HexCer 18:2;O2/24:1

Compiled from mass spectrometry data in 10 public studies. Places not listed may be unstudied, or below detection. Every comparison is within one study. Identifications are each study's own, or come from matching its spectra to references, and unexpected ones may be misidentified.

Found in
blood plasma (Homo sapiens)  2 studies
basal ganglia (Mus musculus)  2 studies
cerebellum (Mus musculus)  2 studies
medulla (Mus musculus)  2 studies
midbrain (Mus musculus)  2 studies
pons (Mus musculus)  2 studies
thalamus (Mus musculus)  2 studies
HEK293 cells (Homo sapiens)  1 study
superior frontal grey matter (Homo sapiens)  1 study
superior frontal white matter (Homo sapiens)  1 study
superior parietal grey matter (Homo sapiens)  1 study
superior parietal white matter (Homo sapiens)  1 study
RCC4 cells (Homo sapiens)  1 study
C2C12 cells (Mus musculus)  1 study
cerebral cortex (Mus musculus)  1 study
hippocampus (Mus musculus)  1 study
hypothalamus (Mus musculus)  1 study
olfactory bulb (Mus musculus)  1 study
CD8+ T cells (Mus musculus)  1 study
mPDAC1 cells (Mus musculus)  1 study
pancreatic cancer cells (Mus musculus)  1 study
brain (Mus musculus)  1 study

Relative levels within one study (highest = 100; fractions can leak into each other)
Mus musculus: thalamus 100, medulla 92, pons 87, midbrain 78, down to olfactory bulb 34

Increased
lipid-depleted vs lipid-replete serum, in RPMI, in KrasG12D; Trp53-null mouse pancreatic ductal adenocarcinoma cells (mPDAC1) cultured in RPMI-1640: 1.7× (n=3)

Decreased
phosphoethanolamine (1 day) vs control medium, in activated OT-I CD8+ T cells from mice expanded in culture: 2.2× (n=5)
phosphoethanolamine (3 days) vs control medium, in activated OT-I CD8+ T cells from mice expanded in culture: 5.8× (n=5)
phosphoethanolamine (5 days) vs control medium, in activated OT-I CD8+ T cells from mice expanded in culture: 4.7× (n=5)